**Large ribosomal subunit protein uL13 (rplM) in Proteus mirabilis [B4EXL9]**

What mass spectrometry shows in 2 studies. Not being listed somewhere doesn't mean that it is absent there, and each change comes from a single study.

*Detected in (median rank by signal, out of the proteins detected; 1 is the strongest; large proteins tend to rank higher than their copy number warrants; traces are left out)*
• cultured cells	no. 66 of 1700 (1 study)
• biofilm (Proteus mirabilis with Escherichia coli)	no. 280 of 5300 (1 study)
• biofilm (Proteus mirabilis with Enterococcus faecalis)	no. 330 of 5000 (1 study)
• biofilm (Proteus mirabilis with Escherichia coli with Enterococcus faecalis)	no. 370 of 5700 (1 study)